Title: TG 14:0_18:1_20:1

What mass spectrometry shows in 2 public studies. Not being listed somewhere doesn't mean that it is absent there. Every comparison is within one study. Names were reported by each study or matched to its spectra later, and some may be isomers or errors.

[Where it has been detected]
blood plasma (Homo sapiens)	1 study
lung (Mus musculus)	1 study
lung (Mus musculus with Mycobacterium tuberculosis)	1 study

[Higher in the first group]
diabetic kidney disease vs healthy control, in blood plasma of adult human donors: 1.8x (n=15)

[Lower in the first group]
12 weeks after Mycobacterium tuberculosis infection vs uninfected, in lung of adult female BALB/c mice: 1.7x (n=5)